**MIA3 Transport and Golgi organization protein 1 homolog in Macaca mulatta [F6SJ00]**

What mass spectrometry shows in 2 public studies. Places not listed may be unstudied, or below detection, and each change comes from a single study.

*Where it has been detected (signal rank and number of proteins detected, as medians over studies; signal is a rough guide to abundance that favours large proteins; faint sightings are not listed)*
  hypothalamus: #650 of 6100 (1 study)
  fallopian tube: #870 of 6400 (1 study)
  ileocecum: #1200 of 5300 (1 study)
  seminal plasma: #960 of 1600 (1 study)
  liver: #1800 of 4900 (1 study)
  thyroid gland: #1900 of 5000 (1 study)
  lung: #2200 of 6200 (1 study)
  pituitary gland: #2400 of 7200 (1 study)
  stomach: #2500 of 6600 (1 study)
  pancreas: #2300 of 5300 (1 study)
  thymus: #2600 of 6800 (1 study)
  adrenal gland: #2800 of 7100 (1 study)
  uterus: #2300 of 4800 (1 study)
  carotid artery: #2500 of 4500 (1 study)
  frontal pole: #3200 of 6000 (1 study)
  aortic arch: #3100 of 4800 (1 study)
  cecum: #3700 of 6500 (1 study)
  skin of back: #3500 of 5300 (1 study)
  duodenum: #3700 of 5900 (1 study)
  kidney: #3900 of 5900 (1 study)